# LPCAT3, Lysophosphatidylcholine acyltransferase 3, Canis lupus

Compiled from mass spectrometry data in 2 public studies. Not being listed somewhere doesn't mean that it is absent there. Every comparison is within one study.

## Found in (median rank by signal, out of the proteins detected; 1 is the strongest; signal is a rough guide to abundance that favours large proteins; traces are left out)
endothelial colony-forming cells [no. 160 of 7200 (1 study)]

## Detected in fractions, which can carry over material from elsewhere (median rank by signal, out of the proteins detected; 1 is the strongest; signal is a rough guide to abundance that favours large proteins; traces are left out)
duodenum, mucus [no. 430 of 3300 (1 study)]
jejunum, mucus [no. 440 of 3500 (1 study)]
ileum, mucus [no. 540 of 3100 (1 study)]
proximal colon, mucus [no. 720 of 3200 (1 study)]
cecum, mucus [no. 700 of 2700 (1 study)]
distal colon, mucus [no. 920 of 3600 (1 study)]